# Hordeum vulgare Pyruvate kinase (A0A287JND5)

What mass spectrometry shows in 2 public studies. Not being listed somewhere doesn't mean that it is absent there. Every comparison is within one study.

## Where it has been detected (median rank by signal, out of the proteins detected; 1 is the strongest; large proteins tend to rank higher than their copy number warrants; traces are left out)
root; #900 of 1900 (1 study)
root tip; #1600 of 3900 (1 study)

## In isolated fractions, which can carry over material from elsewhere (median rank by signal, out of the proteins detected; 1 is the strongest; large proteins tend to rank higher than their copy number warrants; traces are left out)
root tip, chromosome-depleted fraction; #740 of 4200 (1 study)
root tip, chromosomes; #840 of 3400 (1 study)